## Putative translation initiation inhibitor (A0A0K8RLA4), Ixodes ricinus

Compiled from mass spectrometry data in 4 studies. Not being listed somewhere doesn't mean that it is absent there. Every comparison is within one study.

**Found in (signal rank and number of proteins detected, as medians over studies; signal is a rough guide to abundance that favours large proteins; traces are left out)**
* midgut; no. 160 of 620 (4 studies, 120 to 190)

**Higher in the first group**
* 6 days after detachment vs unfed — midgut of adult female Ixodes ricinus ticks — 1.9× (n=3)

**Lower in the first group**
* 1 day of feeding vs unfed — midgut of adult female Ixodes ricinus ticks — 1.6× (n=3)